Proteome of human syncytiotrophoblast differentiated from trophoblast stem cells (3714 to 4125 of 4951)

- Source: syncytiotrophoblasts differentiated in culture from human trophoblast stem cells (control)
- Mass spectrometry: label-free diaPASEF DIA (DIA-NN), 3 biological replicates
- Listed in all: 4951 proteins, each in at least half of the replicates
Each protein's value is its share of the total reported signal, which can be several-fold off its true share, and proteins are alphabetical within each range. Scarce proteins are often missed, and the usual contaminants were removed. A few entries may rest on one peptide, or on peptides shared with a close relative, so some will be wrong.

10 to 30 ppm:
Alpha-aminoadipic semialdehyde synthase, mitochondrial (AASS); Protein AATF (AATF); Multidrug resistance-associated protein 1 (ABCC1); Putative protein-lysine deacylase ABHD14B (ABHD14B); (Lyso)-N-acylphosphatidylethanolamine lipase (ABHD4); Short-chain specific acyl-CoA dehydrogenase, mitochondrial (ACADS); Arf-GAP with coiled-coil, ANK repeat and PH domain-containing protein 2 (ACAP2); Actin-like protein 6B (ACTL6B/ACTL6A).
Aminoacylase-1 (ACY1); Adhesion G protein-coupled receptor L2 (ADGRL2); ATPase family gene 2 protein homolog B (AFG2B); Protein argonaute-3 (AGO3/AGO2/AGO1); A-kinase anchor protein 9 (AKAP9); Proline-rich AKT1 substrate 1 (AKT1S1); RAC-beta serine/threonine-protein kinase (AKT2); Succinate-semialdehyde dehydrogenase, mitochondrial (ALDH5A1).
Anaphase-promoting complex subunit 5 (ANAPC5); Ankyrin repeat and KH domain-containing protein 1 (ANKHD1); AP-3 complex subunit sigma-2 (AP3S2); Serine/threonine-protein kinase A-Raf (ARAF); E3 ubiquitin-protein ligase ARIH2 (ARIH2); Armadillo repeat-containing protein 1 (ARMC1); Armadillo repeat-containing protein 6 (ARMC6); Armadillo repeat-containing protein 8 (ARMC8).
Armadillo-like helical domain-containing protein 3 (ARMH3); V-type proton ATPase 116 kDa subunit a 4 (ATP6V0A4); ATP synthase mitochondrial F1 complex assembly factor 2 (ATPAF2); Aurora kinase A (AURKA); BAR/IMD domain-containing adapter protein 2-like 1 (BAIAP2L1); Bcl-2 homologous antagonist/killer (BAK1); Tyrosine-protein kinase BAZ1B (BAZ1B); Bromodomain adjacent to zinc finger domain protein 2A (BAZ2A).
2-oxoisovalerate dehydrogenase subunit alpha, mitochondrial (BCKDHA); Biglycan (BGN); Bromodomain-containing protein 2 (BRD2); Protein BRICK1 (BRK1); Protein BUD31 homolog (BUD31); Protein Njmu-R1 (C17orf75); Carbonic anhydrase 12 (CA12); Caspase activity and apoptosis inhibitor 1 (CAAP1).
Caspase-4 (CASP4); Coiled-coil domain-containing protein 86 (CCDC86); Cyclin-D1-binding protein 1 (CCNDBP1); Vacuolar fusion protein CCZ1 homolog (CCZ1/CCZ1B); Cell division cycle protein 23 homolog (CDC23); Serine/threonine-protein kinase MRCK gamma (CDC42BPG); Cysteine dioxygenase type 1 (CDO1); Phosphatidate cytidylyltransferase 2 (CDS2).
Ceramide transfer protein (CERT1); Chondroitin sulfate synthase 2 (CHPF); Chromatin target of PRMT1 protein (CHTOP); Protein Churchill (CHURC1); CLIP-associating protein 1 (CLASP1); Tetranectin (CLEC3B); Bis(monoacylglycero)phosphate synthase CLN5 (CLN5); Protein CMSS1 (CMSS1).
CCR4-NOT transcription complex subunit 10 (CNOT10); CCR4-NOT transcription complex subunit 7 (CNOT7); Cytochrome c oxidase assembly factor 6 homolog (COA6); Protein cordon-bleu (COBL); Collagen alpha-2(I) chain (COL1A2); Collagen alpha-1(XXI) chain (COL21A1); Collagen alpha-1(VI) chain (COL6A1); COMM domain-containing protein 3 (COMMD3).
COMM domain-containing protein 8 (COMMD8); COMM domain-containing protein 9 (COMMD9); 2-methoxy-6-polyprenyl-1,4-benzoquinol methylase, mitochondrial (COQ5); Coronin-1A (CORO1A); Cytoplasmic polyadenylation element-binding protein 4 (CPEB4); Carbamoyl-phosphate synthase [ammonia], mitochondrial (CPS1); Cleavage and polyadenylation specificity factor subunit 4 (CPSF4); Carnitine O-palmitoyltransferase 1, liver isoform (CPT1A).
Cellular retinoic acid-binding protein 2 (CRABP2); Cysteine-rich secretory protein LCCL domain-containing 1 (CRISPLD1); Alpha-crystallin B chain (CRYAB); Casein kinase I isoform gamma-2 (CSNK1G2/CSNK1G1/CSNK1G3); Cysteine and glycine-rich protein 2 (CSRP2); Cystatin-M (CST6); Cleavage stimulation factor subunit 2 tau variant (CSTF2T); RNA polymerase-associated protein CTR9 homolog (CTR9).
Cytochrome b-245 light chain (CYBA); Cytochrome P450 2C18 (CYP2C18); Cytohesin-3 (CYTH3/CYTH1/CYTH2); Death-associated protein kinase 3 (DAPK3); Probable ATP-dependent RNA helicase DDX28 (DDX28); ATP-dependent RNA helicase DDX51 (DDX51); Probable ATP-dependent RNA helicase DDX56 (DDX56); Diacylglycerol kinase alpha (DGKA).
Dehydrogenase/reductase SDR family member 2, mitochondrial (DHRS2); ATP-dependent DNA/RNA helicase DHX36 (DHX36); Probable ATP-dependent RNA helicase DHX37 (DHX37); ATP synthase subunit s, mitochondrial (DMAC2L); Dystrophin (DMD); Dedicator of cytokinesis protein 6 (DOCK6/DOCK7); Deoxyhypusine hydroxylase (DOHH); Protein Dr1 (DR1).
tRNA-dihydrouridine(20) synthase [NAD(P)+]-like (DUS2); Dynein light chain Tctex-type 1 (DYNLT1); Evolutionarily conserved signaling intermediate in Toll pathway, mitochondrial (ECSIT); EH domain-containing protein 3 (EHD3); Eukaryotic translation initiation factor 2D (EIF2D); Eukaryotic translation initiation factor 4E type 2 (EIF4E2); RNA polymerase II elongation factor ELL (ELL); Ectonucleoside triphosphate diphosphohydrolase 1 (ENTPD1).
Histone acetyltransferase p300 (EP300/CREBBP); Endogenous retrovirus group V member 2 Env polyprotein (ERVV-2); Endothelial cell-selective adhesion molecule (ESAM); Exonuclease 3'-5' domain-containing protein 2 (EXD2); Exocyst complex component 6B (EXOC6B); Oxaloacetate tautomerase FAHD2A, mitochondrial (FAHD2A); Protein FAM210A (FAM210A); Protein FAM234A (FAM234A).
Fatty acyl-CoA reductase 1 (FAR1); F-BAR domain only protein 2 (FCHO2); FH1/FH2 domain-containing protein 1 (FHOD1); FK506-binding protein 15 (FKBP15); Fragile X messenger ribonucleoprotein 1 (FMR1); Formin-binding protein 4 (FNBP4); Protein farnesyltransferase subunit beta (FNTB); Focadhesin (FOCAD).
Follistatin-related protein 3 (FSTL3); Tissue alpha-L-fucosidase (FUCA1); Frataxin, mitochondrial (FXN); GRB2-associated-binding protein 1 (GAB1); Polypeptide N-acetylgalactosaminyltransferase 3 (GALNT3); Glutamine amidotransferase-like class 1 domain-containing protein 3, mitochondrial (GATD3); Non-lysosomal glucosylceramidase (GBA2); GRIP and coiled-coil domain-containing protein 1 (GCC1).
GRIP and coiled-coil domain-containing protein 2 (GCC2); Gem-associated protein 6 (GEMIN6); Nucleolar GTP-binding protein 2 (GNL2); Golgi SNAP receptor complex member 2 (GOSR2); Retinoic acid-induced protein 3 (GPRC5A); GRIP1-associated protein 1 (GRIPAP1); Genetic suppressor element 1 (GSE1); General transcription factor IIF subunit 2 (GTF2F2).
General transcription factor 3C polypeptide 2 (GTF3C2); General transcription factor 3C polypeptide 4 (GTF3C4); GTP-binding protein 1 (GTPBP1); Putative GTP-binding protein 6 (GTPBP6); Gametocyte-specific factor 1 (GTSF1); Adenosine 5'-monophosphoramidase HINT3 (HINT3); HLA class I histocompatibility antigen, alpha chain G (HLA-G); Hydroxymethylglutaryl-CoA lyase, mitochondrial (HMGCL).
3-hydroxy-3-methylglutaryl-coenzyme A reductase (HMGCR); Protein Hook homolog 2 (HOOK2); Heparan sulfate 2-O-sulfotransferase 1 (HS2ST1); Huntingtin (HTT); Isoamyl acetate-hydrolyzing esterase 1 homolog (IAH1); Protein-S-isoprenylcysteine O-methyltransferase (ICMT); Inositol polyphosphate 5-phosphatase K (INPP5K); Insulin receptor (INSR/IGF1R/INSRR).
Integrator complex subunit 1 (INTS1); Integrator complex subunit 10 (INTS10); Inositol hexakisphosphate kinase 1 (IP6K1); Importin-11 (IPO11); Iron-sulfur cluster assembly enzyme ISCU (ISCU); Inositol 1,4,5-trisphosphate-gated calcium channel ITPR2 (ITPR2); Inositol 1,4,5-trisphosphate receptor-interacting protein-like 2 (ITPRIPL2); Intersectin-2 (ITSN2).
Intermediate conductance calcium-activated potassium channel protein 4 (KCNN4); Keratinocyte-associated transmembrane protein 2 (KCT2); ER lumen protein-retaining receptor 3 (KDELR3); Lysine-specific demethylase 2A (KDM2A); Dyslexia-associated protein KIAA0319-like protein (KIAA0319L); KIF-binding protein (KIFBP); Kelch domain-containing protein 4 (KLHDC4); Glutathione S-transferase LANCL1 (LANCL1).
RNA polymerase-associated protein LEO1 (LEO1); Galectin-8 (LGALS8); Lysophosphatidylcholine acyltransferase 2 (LPCAT2); Phosphatidate phosphatase LPIN2 (LPIN2); Leucine-rich repeat and calponin homology domain-containing protein 4 (LRCH4); Leucine-rich repeat-containing protein 40 (LRRC40); U6 snRNA-associated Sm-like protein LSm2 (LSM2); E3 ubiquitin-protein transferase MAEA (MAEA).
Endoplasmic reticulum mannosyl-oligosaccharide 1,2-alpha-mannosidase (MAN1B1); Protein max (MAX); Malonyl-CoA-acyl carrier protein transacylase, mitochondrial (MCAT); Multiple coagulation factor deficiency protein 2 (MCFD2); Mini-chromosome maintenance complex-binding protein (MCMBP); Mucolipin-1 (MCOLN1); Midasin (MDN1); N(6)-adenosine-methyltransferase non-catalytic subunit METTL14 (METTL14).
N(6)-adenosine-methyltransferase catalytic subunit METTL3 (METTL3); Lactadherin (MFGE8); Alpha-1,6-mannosyl-glycoprotein 2-beta-N-acetylglucosaminyltransferase (MGAT2); Mitochondrial genome maintenance exonuclease 1 (MGME1); [F-actin]-monooxygenase MICAL2 (MICAL2); E3 ubiquitin-protein ligase Midline-1 (MID1); DNA mismatch repair protein Mlh1 (MLH1); Corrinoid adenosyltransferase MMAB (MMAB).
ATPase MORC2 (MORC2); Motile sperm domain-containing protein 2 (MOSPD2); DNA-3-methyladenine glycosylase (MPG); MAGUK p55 subfamily member 7 (MPP7); Mitochondrial inner membrane protein Mpv17 (MPV17); Large ribosomal subunit protein uL14m (MRPL14); Large ribosomal subunit protein bL28m (MRPL28); Large ribosomal subunit protein bL34m (MRPL34).
Large ribosomal subunit protein bL35m (MRPL35); Large ribosomal subunit protein mL55 (MRPL55); NADH-ubiquinone oxidoreductase chain 3 (MT-ND3); Translation initiation factor IF-2, mitochondrial (MTIF2); Poly(A) RNA polymerase, mitochondrial (MTPAP); Myosin-1 (MYH1/MYH8/MYH2/…); Myosin light chain kinase, smooth muscle (MYLK); Unconventional myosin-If (MYO1F/MYO1E).
Myopalladin (MYPN/PALLD); N-alpha-acetyltransferase 30 (NAA30); Protein NATD1 (NATD1); Condensin complex subunit 2 (NCAPH); Nuclear receptor coactivator 5 (NCOA5); NADH dehydrogenase [ubiquinone] 1 alpha subcomplex subunit 5 (NDUFA5); NADH dehydrogenase [ubiquinone] 1 alpha subcomplex subunit 7 (NDUFA7); NADH dehydrogenase [ubiquinone] 1 beta subcomplex subunit 6 (NDUFB6).
Neurofilament light polypeptide (NEFL/NEFM/VIM/…); Serine/threonine-protein kinase Nek9 (NEK9); Negative elongation factor A (NELFA); Neudesin (NENF); E3 ubiquitin-protein ligase NEURL1 (NEURL1); Nuclear factor related to kappa-B-binding protein (NFRKB); NmrA-like family domain-containing protein 1 (NMRAL1); Nucleolar complex protein 4 homolog (NOC4L).
Nucleolar protein 10 (NOL10); Polynucleotide 5'-hydroxyl-kinase NOL9 (NOL9); BOS complex subunit NOMO1 (NOMO1); NPC intracellular cholesterol transporter 1 (NPC1); Ribosome biogenesis protein NSA2 homolog (NSA2); 28S rRNA (cytosine-C(5))-methyltransferase (NSUN5); 5'(3')-deoxyribonucleotidase, cytosolic type (NT5C); NEDD8 ultimate buster 1 (NUB1).
Cytosolic Fe-S cluster assembly factor NUBP2 (NUBP2); NudC domain-containing protein 2 (NUDCD2); Diphosphoinositol polyphosphate phosphohydrolase 3-alpha (NUDT10/NUDT11/NUDT4/…); Oligophrenin-1 (OPHN1); OTU domain-containing protein 4 (OTUD4); Esterase OVCA2 (OVCA2); Platelet-activating factor acetylhydrolase 2, cytoplasmic (PAFAH2); P antigen family member 4 (PAGE4).
Peptidyl-glycine alpha-amidating monooxygenase (PAM); Presenilin-associated rhomboid-like protein, mitochondrial (PARL); Protein mono-ADP-ribosyltransferase PARP4 (PARP4); Protocadherin-1 (PCDH1); 3',5'-cyclic-AMP phosphodiesterase 4A (PDE4A/PDE4B/PDE4D); Myomegalin (PDE4DIP); Retrotransposon-derived protein PEG10 (PEG10); Peroxisomal membrane protein PEX16 (PEX16).
6-phosphofructo-2-kinase/fructose-2,6-bisphosphatase 4 (PFKFB4); Phosphorylated adapter RNA export protein (PHAX); Phosphorylase b kinase regulatory subunit beta (PHKB); Pleckstrin homology-like domain family B member 3 (PHLDB3); GPI-anchor transamidase (PIGK); Phosphatidylinositol 3-kinase catalytic subunit type 3 (PIK3C3); Lysosomal phospholipase A and acyltransferase (PLA2G15); Phospholipase A and acyltransferase 3 (PLAAT3).
1-phosphatidylinositol 4,5-bisphosphate phosphodiesterase gamma-2 (PLCG2); Pleckstrin homology domain-containing family O member 2 (PLEKHO2); Plexin-B2 (PLXNB2); Patatin-like phospholipase domain-containing protein 2 (PNPLA2); Protein O-glucosyltransferase 1 (POGLUT1); DNA polymerase beta (POLB); DNA polymerase delta subunit 2 (POLD2); Polymerase delta-interacting protein 3 (POLDIP3).
DNA-directed RNA polymerase II subunit RPB3 (POLR2C); Suppressor of SWI4 1 homolog (PPAN); Peptidyl-prolyl cis-trans isomerase E (PPIE); Peptidyl-prolyl cis-trans isomerase-like 3 (PPIL3); Protein phosphatase inhibitor 2 (PPP1R2/PPP1R2B); Protein phosphatase 1 regulatory subunit 21 (PPP1R21); Nuclear inhibitor of protein phosphatase 1 (PPP1R8); Calcineurin subunit B type 1 (PPP3R1).
PRAME family member 22 (PRAMEF22/PRAMEF19/PRAMEF18); Lysosomal Pro-X carboxypeptidase (PRCP); Prolyl endopeptidase-like (PREPL); 5'-AMP-activated protein kinase catalytic subunit alpha-2 (PRKAA2/PRKAA1); Protein kinase C beta type (PRKCB/PRKCA/PRKCQ/…); Phosphoribosyl pyrophosphate synthase-associated protein 1 (PRPSAP1); Tyrosine-protein phosphatase non-receptor type 14 (PTPN14/PTPN21); Pumilio homolog 3 (PUM3).
Pyrroline-5-carboxylate reductase 3 (PYCR3); Rab11 family-interacting protein 5 (RAB11FIP5); Ras-related protein Rab-4B (RAB4B); Rab GTPase-binding effector protein 2 (RABEP2); Rab5 GDP/GTP exchange factor (RABGEF1); Rab-like protein 3 (RABL3); RalA-binding protein 1 (RALBP1); Ran-binding protein 10 (RANBP10).
Rap1 GTPase-GDP dissociation stimulator 1 (RAP1GDS1); RNA-binding protein 15 (RBM15); Pre-mRNA-splicing factor RBM22 (RBM22); RNA-binding protein 27 (RBM27); RNA-binding motif, single-stranded-interacting protein 1 (RBMS1/RBMS3); Receptor expression-enhancing protein 1 (REEP1); Reticulophagy regulator 3 (RETREG3); Regulator of G-protein signaling 10 (RGS10).
2-iminobutanoate/2-iminopropanoate deaminase (RIDA); Ras and Rab interactor 3 (RIN3); E3 ubiquitin-protein ligase RNF170 (RNF170); RNA polymerase II-associated protein 1 (RPAP1); RNA polymerase II-associated protein 3 (RPAP3); Ribonuclease P protein subunit p14 (RPP14); Regulatory-associated protein of mTOR (RPTOR); Ras-related GTP-binding protein A (RRAGA).
RRP15-like protein (RRP15); Ribosomal RNA-processing protein 8 (RRP8); Deoxynucleoside triphosphate triphosphohydrolase SAMHD1 (SAMHD1); SAP30-binding protein (SAP30BP); Protein strawberry notch homolog 2 (SBNO2/SBNO1); SR-related and CTD-associated factor 4 (SCAF4/SCAF8); Secretory carrier-associated membrane protein 1 (SCAMP1); Secernin-2 (SCRN2).
Vesicle-trafficking protein SEC22a (SEC22A); SEC14 domain and spectrin repeat-containing protein 1 (SESTD1); Splicing factor, suppressor of white-apricot homolog (SFSWAP); Vesicle transport protein SFT2B (SFT2D2); SH3 domain-binding glutamic acid-rich-like protein 2 (SH3BGRL2); SH3 domain-binding protein 1 (SH3BP1); Paired amphipathic helix protein Sin3b (SIN3B); S-phase kinase-associated protein 2 (SKP2).
Solute carrier family 25 member 16 (SLC25A16); Peroxisomal membrane protein PMP34 (SLC25A17); Mitochondrial thiamine pyrophosphate carrier (SLC25A19); Glucose-6-phosphate exchanger SLC37A4 (SLC37A4); Zinc transporter SLC39A7 (SLC39A7); Choline transporter-like protein 1 (SLC44A1); Kanadaptin (SLC4A1AP); Solute carrier organic anion transporter family member 2A1 (SLCO2A1).
Sarcolemmal membrane-associated protein (SLMAP); Small acidic protein (SMAP); SWI/SNF-related matrix-associated actin-dependent regulator of chromatin subfamily A member 4 (SMARCA4); Serine/threonine-protein kinase SMG1 (SMG1); Nonsense-mediated mRNA decay factor SMG8 (SMG8); Sorting nexin-4 (SNX4); Spartin (SPART); Spectrin beta chain, erythrocytic (SPTB/SPTBN1).
Serine palmitoyltransferase 3 (SPTLC3); Serine/arginine-rich splicing factor 9 (SRSF9); Cohesin subunit SA-2 (STAG2/STAG1); STAM-binding protein (STAMBP); Signal transducer and activator of transcription 3 (STAT3); Serine/threonine-protein kinase 11-interacting protein (STK11IP); Spermatid perinuclear RNA-binding protein (STRBP); Syntaxin-6 (STX6).
Sin3 histone deacetylase corepressor complex component SDS3 (SUDS3); SURP and G-patch domain-containing protein 1 (SUGP1); Small ubiquitin-related modifier 2 (SUMO2); Sulfite oxidase, mitochondrial (SUOX); Polycomb protein SUZ12 (SUZ12); Supervillin (SVIL); Small VCP/p97-interacting protein (SVIP); Synaptojanin-2-binding protein (SYNJ2BP).
Serine/threonine-protein kinase TAO1 (TAOK1/TAOK3); Serine/threonine-protein kinase TAO3 (TAOK3); RISC-loading complex subunit TARBP2 (TARBP2); TBC1 domain family member 5 (TBC1D5); TBC1 domain family member 9B (TBC1D9B); Transducin beta-like protein 3 (TBL3); V-type proton ATPase 116 kDa subunit a 3 (TCIRG1); Tudor and KH domain-containing protein (TDRKH).
Acyl-coenzyme A thioesterase THEM5 (THEM5); THO complex subunit 5 (THOC5); Mitochondrial import inner membrane translocase subunit Tim23 (TIMM23/TIMM23B); Ubiquitin domain-containing protein TINCR (TINCR); TLC domain-containing protein 1 (TLCD1); Serine/threonine-protein kinase tousled-like 1 (TLK1); Transmembrane protein 184B (TMEM184B); Transmembrane protein 209 (TMEM209).
Transmembrane protein 263 (TMEM263); Thymosin beta-10 (TMSB10); Toll-interacting protein (TOLLIP); DNA topoisomerase 2-beta (TOP2B); TOX high mobility group box family member 3 (TOX3/TOX4/TOX); Trafficking protein particle complex subunit 11 (TRAPPC11); Trafficking protein particle complex subunit 13 (TRAPPC13); Tripartite motif-containing protein 29 (TRIM29).
TRIO and F-actin-binding protein (TRIOBP); TSC22 domain family protein 2 (TSC22D2); Tubulin beta-4B chain (TUBB4B/TUBB2A/TUBB2B); Gamma-tubulin complex component 3 (TUBGCP3); Thioredoxin reductase 2, mitochondrial (TXNRD2); Ubiquitin conjugation factor E4 A (UBE4A); Uracil-DNA glycosylase (UNG); Vesicle transport protein USE1 (USE1).
Ubiquitin carboxyl-terminal hydrolase 48 (USP48); Small subunit processome component 20 homolog (UTP20); U3 small nucleolar RNA-associated protein 4 homolog (UTP4); U3 small nucleolar RNA-associated protein 6 homolog (UTP6); Spermatogenesis-defective protein 39 homolog (VIPAS39); Vacuolar protein sorting-associated protein 11 homolog (VPS11); Vacuolar protein sorting-associated protein 51 homolog (VPS51); Vesicle transport through interaction with t-SNAREs homolog 1A (VTI1A).
Vesicle transport through interaction with t-SNAREs homolog 1B (VTI1B); Tryptophan--tRNA ligase, mitochondrial (WARS2); WD repeat-containing protein 11 (WDR11); pre-mRNA 3' end processing protein WDR33 (WDR33); WD repeat-containing protein 36 (WDR36); WD repeat-containing protein 44 (WDR44); WD repeat-containing protein 48 (WDR48); WD repeat-containing protein 70 (WDR70).
WD repeat-containing protein 91 (WDR91); Pre-mRNA-splicing regulator WTAP (WTAP); Protein KIBRA (WWC1); Pre-mRNA-splicing factor SYF1 (XAB2); YLP motif-containing protein 1 (YLPM1); Protein yippee-like 5 (YPEL5); Threonylcarbamoyl-AMP synthase (YRDC); Zinc finger CCCH domain-containing protein 18 (ZC3H18).
Zinc finger RNA-binding protein (ZFR); Zinc finger CCCH-type with G patch domain-containing protein (ZGPAT); MYND-type zinc finger-containing chromatin reader ZMYND8 (ZMYND8); DBIRD complex subunit ZNF326 (ZNF326).